Title: SUN domain-containing protein 2 (sun2), Danio rerio

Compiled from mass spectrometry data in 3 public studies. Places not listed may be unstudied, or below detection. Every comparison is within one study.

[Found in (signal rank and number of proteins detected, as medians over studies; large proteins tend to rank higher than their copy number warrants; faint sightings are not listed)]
sperm | rank 200 of 4700 (1 study)
atrium | rank 2600 of 5300 (1 study)

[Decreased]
zebrafish PAC2 embryonic cell line cultured cells; day 14 (stationary phase) vs day 8 (exponential phase): 2.2× (n=4)
zebrafish PAC2 embryonic cell line cultured cells; day 28 (late stationary phase) vs day 4 (early exponential phase): 2.1× (n=3)
zebrafish PAC2 embryonic cell line cultured cells; day 18 (early stationary phase) vs day 7 (mid-exponential phase): 2× (n=3)